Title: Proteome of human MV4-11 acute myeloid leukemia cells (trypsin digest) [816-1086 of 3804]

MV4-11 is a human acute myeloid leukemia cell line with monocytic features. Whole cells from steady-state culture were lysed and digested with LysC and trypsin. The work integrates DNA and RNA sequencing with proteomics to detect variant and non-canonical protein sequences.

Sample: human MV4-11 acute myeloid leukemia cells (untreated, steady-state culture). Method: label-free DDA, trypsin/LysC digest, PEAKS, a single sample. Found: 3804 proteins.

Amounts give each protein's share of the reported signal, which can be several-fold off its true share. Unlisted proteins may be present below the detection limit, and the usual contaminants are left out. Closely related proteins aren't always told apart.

- SH3KBP1 SH3 domain-containing kinase-binding protein 1 [Q96B97] [0.016%]
- NIT2 Omega-amidase NIT2 [Q9NQR4] [0.016%]
- RPA2 Replication protein A 32 kDa subunit [P15927] [0.016%]
- MAT2A S-adenosylmethionine synthase isoform type-2 [P31153] [0.016%]
- OSBP Oxysterol-binding protein 1 [P22059] [0.016%]
- RNASEH2A Ribonuclease H2 subunit A [O75792] [0.016%]
- UFM1 Ubiquitin-fold modifier 1 [P61960] [0.016%]
- MFAP1 Microfibrillar-associated protein 1 [P55081] [0.015%]
- PPP1CA Serine/threonine-protein phosphatase PP1-alpha catalytic subunit [P62136] [0.015%]
- NUP155 Nuclear pore complex protein Nup155 [O75694] [0.015%]
- ARL6IP5 PRA1 family protein 3 [O75915] [0.015%]
- SEC61A1 Protein transport protein Sec61 subunit alpha isoform 1 [P61619] [0.015%]
- LAMP2 Lysosome-associated membrane glycoprotein 2 [P13473] [0.015%]
- ACTR2 Actin-related protein 2 [P61160] [0.015%]
- MCMBP Mini-chromosome maintenance complex-binding protein [Q9BTE3] [0.015%]
- ADSL Adenylosuccinate lyase [P30566] [0.015%]
- ATP13A1 Endoplasmic reticulum transmembrane helix translocase [Q9HD20] [0.015%]
- TMED9 Transmembrane emp24 domain-containing protein 9 [Q9BVK6] [0.015%]
- TIMM50 Mitochondrial import inner membrane translocase subunit TIM50 [Q3ZCQ8] [0.015%]
- SRSF5 Serine/arginine-rich splicing factor 5 [Q13243] [0.015%]
- UBR7 Putative E3 ubiquitin-protein ligase UBR7 [Q8N806] [0.015%]
- UBE2M NEDD8-conjugating enzyme Ubc12 [P61081] [0.015%]
- PICALM Phosphatidylinositol-binding clathrin assembly protein [Q13492] [0.015%]
- TRMT10C tRNA methyltransferase 10 homolog C [Q7L0Y3] [0.015%]
- AKR7A2 Aflatoxin B1 aldehyde reductase member 2 [O43488] [0.015%]
- MSH6 DNA mismatch repair protein Msh6 [P52701] [0.015%]
- EBP 3-beta-hydroxysteroid-Delta(8),Delta(7)-isomerase [Q15125] [0.015%]
- SRSF10 Serine/arginine-rich splicing factor 10 [O75494] [0.015%]
- CDKN2AIP CDKN2A-interacting protein [Q9NXV6] [0.015%]
- PDCD11 Protein RRP5 homolog [Q14690] [0.015%]
- DHCR24 Delta(24)-sterol reductase [Q15392] [0.015%]
- HNRNPA0 Heterogeneous nuclear ribonucleoprotein A0 [Q13151] [0.015%]
- BOLA2 BolA-like protein 2 [Q9H3K6] [0.015%]
- HK2 Hexokinase-2 [P52789] [0.015%]
- BID BH3-interacting domain death agonist [P55957] [0.015%]
- CELF2 CUGBP Elav-like family member 2 [O95319] [0.015%]
- SYK Tyrosine-protein kinase SYK [P43405] [0.015%]
- FBP1 Fructose-1,6-bisphosphatase 1 [P09467] [0.015%]
- SIPA1 Signal-induced proliferation-associated protein 1 [Q96FS4] [0.015%]
- LAMP1 Lysosome-associated membrane glycoprotein 1 [P11279] [0.015%]
- PPT1 Palmitoyl-protein thioesterase 1 [P50897] [0.015%]
- U2SURP U2 snRNP-associated SURP motif-containing protein [O15042] [0.015%]
- POLR2B DNA-directed RNA polymerase II subunit RPB2 [P30876] [0.015%]
- SNAP23 Synaptosomal-associated protein 23 [O00161] [0.015%]
- TTC1 Tetratricopeptide repeat protein 1 [Q99614] [0.015%]
- PPP6R1 Serine/threonine-protein phosphatase 6 regulatory subunit 1 [Q9UPN7] [0.015%]
- SRSF1 Serine/arginine-rich splicing factor 1 [Q07955] [0.014%]
- CPNE1 Copine-1 [Q99829] [0.014%]
- GPKOW G-patch domain and KOW motifs-containing protein [Q92917] [0.014%]
- SURF4 Surfeit locus protein 4 [O15260] [0.014%]
- CD38 ADP-ribosyl cyclase/cyclic ADP-ribose hydrolase 1 [P28907] [0.014%]
- DDX42 ATP-dependent RNA helicase DDX42 [Q86XP3] [0.014%]
- XPNPEP1 Xaa-Pro aminopeptidase 1 [Q9NQW7] [0.014%]
- DCTN1 Dynactin subunit 1 [Q14203] [0.014%]
- DOCK2 Dedicator of cytokinesis protein 2 [Q92608] [0.014%]
- GBE1 1,4-alpha-glucan-branching enzyme [Q04446] [0.014%]
- FCGR1A High affinity immunoglobulin gamma Fc receptor I [P12314] [0.014%]
- ETHE1 Persulfide dioxygenase ETHE1, mitochondrial [O95571] [0.014%]
- PNPT1 Polyribonucleotide nucleotidyltransferase 1, mitochondrial [Q8TCS8] [0.014%]
- RRP1 Ribosomal RNA processing protein 1 homolog A [P56182] [0.014%]
- PDHB Pyruvate dehydrogenase E1 component subunit beta, mitochondrial [P11177] [0.014%]
- CNDP2 Cytosolic non-specific dipeptidase [Q96KP4] [0.014%]
- SCAF11 Protein SCAF11 [Q99590] [0.014%]
- GRK2 Beta-adrenergic receptor kinase 1 [P25098] [0.014%]
- VPS29 Vacuolar protein sorting-associated protein 29 [Q9UBQ0] [0.014%]
- APBB1IP Amyloid beta A4 precursor protein-binding family B member 1-interacting protein [Q7Z5R6] [0.014%]
- UQCRH Cytochrome b-c1 complex subunit 6, mitochondrial [P07919] [0.014%]
- CSNK2A1 Casein kinase II subunit alpha [P68400] [0.014%]
- NDUFA8 NADH dehydrogenase [ubiquinone] 1 alpha subcomplex subunit 8 [P51970] [0.014%]
- RAVER1 Ribonucleoprotein PTB-binding 1 [Q8IY67] [0.014%]
- GATAD2A Transcriptional repressor p66-alpha [Q86YP4] [0.014%]
- RRS1 Ribosome biogenesis regulatory protein homolog [Q15050] [0.014%]
- PMPCB Mitochondrial-processing peptidase subunit beta [O75439] [0.014%]
- PDAP1 28 kDa heat- and acid-stable phosphoprotein [Q13442] [0.014%]
- GPX1 Glutathione peroxidase 1 [P07203] [0.014%]
- ERLIN2 Erlin-2 [O94905] [0.014%]
- ARL8B ADP-ribosylation factor-like protein 8B [Q9NVJ2] [0.014%]
- TOMM22 Mitochondrial import receptor subunit TOM22 homolog [Q9NS69] [0.014%]
- RUVBL1 RuvB-like 1 [Q9Y265] [0.014%]
- MANF Mesencephalic astrocyte-derived neurotrophic factor [P55145] [0.014%]
- NAXE NAD(P)H-hydrate epimerase [Q8NCW5] [0.014%]
- SLC39A14 Metal cation symporter ZIP14 [Q15043] [0.014%]
- CDK6 Cyclin-dependent kinase 6 [Q00534] [0.014%]
- CYC1 Cytochrome c1, heme protein, mitochondrial [P08574] [0.014%]
- RBM8A RNA-binding protein 8A [Q9Y5S9] [0.014%]
- POLD1 DNA polymerase delta catalytic subunit [P28340] [0.014%]
- ABCB10 ATP-binding cassette sub-family B member 10, mitochondrial [Q9NRK6] [0.014%]
- FAH Fumarylacetoacetase [P16930] [0.014%]
- OTUB1 Ubiquitin thioesterase OTUB1 [Q96FW1] [0.014%]
- MBOAT7 Membrane-bound acylglycerophosphatidylinositol O-acyltransferase MBOAT7 [Q96N66] [0.014%]
- HMGB3 High mobility group protein B3 [O15347] [0.013%]
- PSMD12 26S proteasome non-ATPase regulatory subunit 12 [O00232] [0.013%]
- RACGAP1 Rac GTPase-activating protein 1 [Q9H0H5] [0.013%]
- PFDN5 Prefoldin subunit 5 [Q99471] [0.013%]
- GRHPR Glyoxylate reductase/hydroxypyruvate reductase [Q9UBQ7] [0.013%]
- NDUFB11 NADH dehydrogenase [ubiquinone] 1 beta subcomplex subunit 11, mitochondrial [Q9NX14] [0.013%]
- UQCRB Cytochrome b-c1 complex subunit 7 [P14927] [0.013%]
- YLPM1 YLP motif-containing protein 1 [P49750] [0.013%]
- ASS1 Argininosuccinate synthase [P00966] [0.013%]
- GPS1 COP9 signalosome complex subunit 1 [Q13098] [0.013%]
- SSR1 Translocon-associated protein subunit alpha [P43307] [0.013%]
- SRI Sorcin [P30626] [0.013%]
- SNRPE Small nuclear ribonucleoprotein E [P62304] [0.013%]
- MAP4 Microtubule-associated protein 4 [P27816] [0.013%]
- MSH2 DNA mismatch repair protein Msh2 [P43246] [0.013%]
- DDX24 ATP-dependent RNA helicase DDX24 [Q9GZR7] [0.013%]
- AKR1B1 Aldo-keto reductase family 1 member B1 [P15121] [0.013%]
- AKR1A1 Aldo-keto reductase family 1 member A1 [P14550] [0.013%]
- KIAA1143 Uncharacterized protein KIAA1143 [Q96AT1] [0.013%]
- PSAT1 Phosphoserine aminotransferase [Q9Y617] [0.013%]
- ADNP Activity-dependent neuroprotector homeobox protein [Q9H2P0] [0.013%]
- RBM25 RNA-binding protein 25 [P49756] [0.013%]
- CPSF7 Cleavage and polyadenylation specificity factor subunit 7 [Q8N684] [0.013%]
- TRIR Telomerase RNA component interacting RNase [Q9BQ61] [0.013%]
- CNOT1 CCR4-NOT transcription complex subunit 1 [A5YKK6] [0.013%]
- RHOA Transforming protein RhoA [P61586] [0.013%]
- LYAR Cell growth-regulating nucleolar protein [Q9NX58] [0.013%]
- EVI2B Protein EVI2B [P34910] [0.013%]
- DBNL Drebrin-like protein [Q9UJU6] [0.013%]
- SORD Sorbitol dehydrogenase [Q00796] [0.013%]
- MOGS Mannosyl-oligosaccharide glucosidase [Q13724] [0.013%]
- RARS1 Arginine--tRNA ligase, cytoplasmic [P54136] [0.013%]
- SAFB2 Scaffold attachment factor B2 [Q14151] [0.013%]
- WDR77 Methylosome protein WDR77 [Q9BQA1] [0.013%]
- JUP Junction plakoglobin [P14923] [0.013%]
- PABPN1 Polyadenylate-binding protein 2 [Q86U42] [0.013%]
- RAD23B UV excision repair protein RAD23 homolog B [P54727] [0.013%]
- XPO7 Exportin-7 [Q9UIA9] [0.013%]
- BRD4 Bromodomain-containing protein 4 [O60885] [0.013%]
- NDUFV2 NADH dehydrogenase [ubiquinone] flavoprotein 2, mitochondrial [P19404] [0.013%]
- SLTM SAFB-like transcription modulator [Q9NWH9] [0.013%]
- EXOSC6 Exosome complex component MTR3 [Q5RKV6] [0.013%]
- MMP14 Matrix metalloproteinase-14 [P50281] [0.013%]
- ARF5 ADP-ribosylation factor 5 [P84085] [0.013%]
- NUP50 Nuclear pore complex protein Nup50 [Q9UKX7] [0.013%]
- VPS26A Vacuolar protein sorting-associated protein 26A [O75436] [0.012%]
- SNX5 Sorting nexin-5 [Q9Y5X3] [0.012%]
- MDC1 Mediator of DNA damage checkpoint protein 1 [Q14676] [0.012%]
- SFXN1 Sideroflexin-1 [Q9H9B4] [0.012%]
- EHD1 EH domain-containing protein 1 [Q9H4M9] [0.012%]
- NDUFV1 NADH dehydrogenase [ubiquinone] flavoprotein 1, mitochondrial [P49821] [0.012%]
- NAA10 N-alpha-acetyltransferase 10 [P41227] [0.012%]
- HARS1 Histidine--tRNA ligase, cytoplasmic [P12081] [0.012%]
- CYCS Cytochrome c [P99999] [0.012%]
- IDH3A Isocitrate dehydrogenase [NAD] subunit alpha, mitochondrial [P50213] [0.012%]
- PFDN2 Prefoldin subunit 2 [Q9UHV9] [0.012%]
- SRP19 Signal recognition particle 19 kDa protein [P09132] [0.012%]
- FUBP3 Far upstream element-binding protein 3 [Q96I24] [0.012%]
- FARSB Phenylalanine--tRNA ligase beta subunit [Q9NSD9] [0.012%]
- CPM Carboxypeptidase M [P14384] [0.012%]
- SLC25A1 Tricarboxylate transport protein, mitochondrial [P53007] [0.012%]
- ATXN10 Ataxin-10 [Q9UBB4] [0.012%]
- AIP AH receptor-interacting protein [O00170] [0.012%]
- SH3BGRL Adapter SH3BGRL [O75368] [0.012%]
- TOMM40 Mitochondrial import receptor subunit TOM40 homolog [O96008] [0.012%]
- CTCF Transcriptional repressor CTCF [P49711] [0.012%]
- OPA1 Dynamin-like GTPase OPA1, mitochondrial [O60313] [0.012%]
- COPS3 COP9 signalosome complex subunit 3 [Q9UNS2] [0.012%]
- SMARCA4 SWI/SNF-related matrix-associated actin-dependent regulator of chromatin subfamily A member 4 [P51532] [0.012%]
- UBAP2L Ubiquitin-associated protein 2-like [Q14157] [0.012%]
- PEPD Xaa-Pro dipeptidase [P12955] [0.012%]
- CPT1A Carnitine O-palmitoyltransferase 1, liver isoform [P50416] [0.012%]
- RBBP4 Histone-binding protein RBBP4 [Q09028] [0.012%]
- HNRNPU Heterogeneous nuclear ribonucleoprotein U [Q00839] [0.012%]
- SUGT1 Protein SGT1 homolog [Q9Y2Z0] [0.012%]
- CSE1L Exportin-2 [P55060] [0.012%]
- CIAPIN1 Anamorsin [Q6FI81] [0.012%]
- RAB1B Ras-related protein Rab-1B [Q9H0U4] [0.012%]
- EIF2A Eukaryotic translation initiation factor 2A [Q9BY44] [0.012%]
- HMGCS1 Hydroxymethylglutaryl-CoA synthase, cytoplasmic [Q01581] [0.012%]
- TMEM43 Transmembrane protein 43 [Q9BTV4] [0.012%]
- SNX3 Sorting nexin-3 [O60493] [0.012%]
- H1-2 Histone H1.2 [P16403] [0.012%]
- CHID1 Chitinase domain-containing protein 1 [Q9BWS9] [0.012%]
- TOLLIP Toll-interacting protein [Q9H0E2] [0.012%]
- PREP Prolyl endopeptidase [P48147] [0.012%]
- CLUH Clustered mitochondria protein homolog [O75153] [0.012%]
- ZRANB2 Zinc finger Ran-binding domain-containing protein 2 [O95218] [0.012%]
- USO1 General vesicular transport factor p115 [O60763] [0.012%]
- SUMO1 Small ubiquitin-related modifier 1 [P63165] [0.012%]
- IMPA1 Inositol monophosphatase 1 [P29218] [0.012%]
- OSTF1 Osteoclast-stimulating factor 1 [Q92882] [0.011%]
- POLR2C DNA-directed RNA polymerase II subunit RPB3 [P19387] [0.011%]
- CISD1 CDGSH iron-sulfur domain-containing protein 1 [Q9NZ45] [0.011%]
- LARP4B La-related protein 4B [Q92615] [0.011%]
- XAB2 Pre-mRNA-splicing factor SYF1 [Q9HCS7] [0.011%]
- POR NADPH--cytochrome P450 reductase [P16435] [0.011%]
- PA2G4 Proliferation-associated protein 2G4 [Q9UQ80] [0.011%]
- CDC5L Cell division cycle 5-like protein [Q99459] [0.011%]
- CPSF1 Cleavage and polyadenylation specificity factor subunit 1 [Q10570] [0.011%]
- HGH1 Protein HGH1 homolog [Q9BTY7] [0.011%]
- OCIAD1 OCIA domain-containing protein 1 [Q9NX40] [0.011%]
- DNTTIP2 Deoxynucleotidyltransferase terminal-interacting protein 2 [Q5QJE6] [0.011%]
- CTSZ Cathepsin Z [Q9UBR2] [0.011%]
- NDUFV3 NADH dehydrogenase [ubiquinone] flavoprotein 3, mitochondrial [P56181] [0.011%]
- RTN4 Reticulon-4 [Q9NQC3] [0.011%]
- RAP1GDS1 Rap1 GTPase-GDP dissociation stimulator 1 [P52306] [0.011%]
- NUP205 Nuclear pore complex protein Nup205 [Q92621] [0.011%]
- IL4I1 L-amino-acid oxidase [Q96RQ9] [0.011%]
- SLC39A7 Zinc transporter SLC39A7 [Q92504] [0.011%]
- RBM17 Splicing factor 45 [Q96I25] [0.011%]
- LSM3 U6 snRNA-associated Sm-like protein LSm3 [P62310] [0.011%]
- NIPSNAP3A Protein NipSnap homolog 3A [Q9UFN0] [0.011%]
- SELPLG P-selectin glycoprotein ligand 1 [Q14242] [0.011%]
- PSMB3 Proteasome subunit beta type-3 [P49720] [0.011%]
- SPTLC2 Serine palmitoyltransferase 2 [O15270] [0.011%]
- AFG3L2 Mitochondrial inner membrane m-AAA protease component AFG3L2 [Q9Y4W6] [0.011%]
- CPSF2 Cleavage and polyadenylation specificity factor subunit 2 [Q9P2I0] [0.011%]
- DCPS m7GpppX diphosphatase [Q96C86] [0.011%]
- LAMTOR1 Ragulator complex protein LAMTOR1 [Q6IAA8] [0.011%]
- CHERP Calcium homeostasis endoplasmic reticulum protein [Q8IWX8] [0.011%]
- RGS10 Regulator of G-protein signaling 10 [O43665] [0.011%]
- SATB1 DNA-binding protein SATB1 [Q01826] [0.011%]
- FKBP5 Peptidyl-prolyl cis-trans isomerase FKBP5 [Q13451] [0.011%]
- FARSA Phenylalanine--tRNA ligase alpha subunit [Q9Y285] [0.011%]
- SMCHD1 Structural maintenance of chromosomes flexible hinge domain-containing protein 1 [A6NHR9] [0.011%]
- SNX1 Sorting nexin-1 [Q13596] [0.011%]
- ERMP1 Endoplasmic reticulum metallopeptidase 1 [Q7Z2K6] [0.011%]
- PPAT Amidophosphoribosyltransferase [Q06203] [0.011%]
- RBM28 RNA-binding protein 28 [Q9NW13] [0.011%]
- CSNK2B Casein kinase II subunit beta [P67870] [0.011%]
- SARS1 Serine--tRNA ligase, cytoplasmic [P49591] [0.011%]
- CPT2 Carnitine O-palmitoyltransferase 2, mitochondrial [P23786] [0.011%]
- DNAJC9 DnaJ homolog subfamily C member 9 [Q8WXX5] [0.011%]
- CLTA Clathrin light chain A [P09496] [0.011%]
- GTF2F2 General transcription factor IIF subunit 2 [P13984] [0.011%]
- RBM12 RNA-binding protein 12 [Q9NTZ6] [0.011%]
- IMPDH1 Inosine-5'-monophosphate dehydrogenase 1 [P20839] [0.011%]
- HPCAL1 Hippocalcin-like protein 1 [P37235] [0.011%]
- VAT1 Synaptic vesicle membrane protein VAT-1 homolog [Q99536] [0.011%]
- ANXA1 Annexin A1 [P04083] [0.011%]
- TIMM44 Mitochondrial import inner membrane translocase subunit TIM44 [O43615] [0.011%]
- IPO4 Importin-4 [Q8TEX9] [0.011%]
- OXA1L Mitochondrial inner membrane protein OXA1L [Q15070] [0.011%]
- PPIF Peptidyl-prolyl cis-trans isomerase F, mitochondrial [P30405] [0.011%]
- SPCS3 Signal peptidase complex subunit 3 [P61009] [0.011%]
- PSMD14 26S proteasome non-ATPase regulatory subunit 14 [O00487] [0.011%]
- PREB Guanine nucleotide-exchange factor SEC12 [Q9HCU5] [0.011%]
- DEF6 Differentially expressed in FDCP 6 homolog [Q9H4E7] [0.011%]
- MEPCE 7SK snRNA methylphosphate capping enzyme [Q7L2J0] [0.011%]
- NCSTN Nicastrin [Q92542] [0.01%]
- ARF4 ADP-ribosylation factor 4 [P18085] [0.01%]
- STING1 Stimulator of interferon genes protein [Q86WV6] [0.01%]
- DBI Acyl-CoA-binding protein [P07108] [0.01%]
- JPT2 Jupiter microtubule associated homolog 2 [Q9H910] [0.01%]
- EXOSC10 Exosome complex component 10 [Q01780] [0.01%]
- SLC44A1 Choline transporter-like protein 1 [Q8WWI5] [0.01%]
- DNPH1 5-hydroxymethyl-dUMP N-hydrolase [O43598] [0.01%]
- NSDHL Sterol-4-alpha-carboxylate 3-dehydrogenase, decarboxylating [Q15738] [0.01%]
- NCAPD2 Condensin complex subunit 1 [Q15021] [0.01%]
- AKAP8 A-kinase anchor protein 8 [O43823] [0.01%]
- GAPVD1 GTPase-activating protein and VPS9 domain-containing protein 1 [Q14C86] [0.01%]
- GM2A Ganglioside GM2 activator [P17900] [0.01%]
- DNPEP Aspartyl aminopeptidase [Q9ULA0] [0.01%]
- PLRG1 Pleiotropic regulator 1 [O43660] [0.01%]
- NDUFA7 NADH dehydrogenase [ubiquinone] 1 alpha subcomplex subunit 7 [O95182] [0.01%]
- HDGF Hepatoma-derived growth factor [P51858] [0.01%]
- IGF2R Cation-independent mannose-6-phosphate receptor [P11717] [0.01%]
- ERLIN1 Erlin-1 [O75477] [0.01%]
- ILKAP Integrin-linked kinase-associated serine/threonine phosphatase 2C [Q9H0C8] [0.01%]
- CKAP5 Cytoskeleton-associated protein 5 [Q14008] [0.01%]
- MRPS27 Small ribosomal subunit protein mS27 [Q92552] [0.01%]
- RECQL ATP-dependent DNA helicase Q1 [P46063] [0.01%]
- BAZ1B Tyrosine-protein kinase BAZ1B [Q9UIG0] [0.01%]
- GNB2 Guanine nucleotide-binding protein G(I)/G(S)/G(T) subunit beta-2 [P62879] [0.01%]
- SLIRP SRA stem-loop-interacting RNA-binding protein, mitochondrial [Q9GZT3] [0.01%]
- MRPL38 Large ribosomal subunit protein mL38 [Q96DV4] [0.01%]
- WDR12 Ribosome biogenesis protein WDR12 [Q9GZL7] [0.01%]
- MPST 3-mercaptopyruvate sulfurtransferase [P25325] [0.01%]
- LUC7L3 Luc7-like protein 3 [O95232] [0.0099%]
- IVD Isovaleryl-CoA dehydrogenase, mitochondrial [P26440] [0.0099%]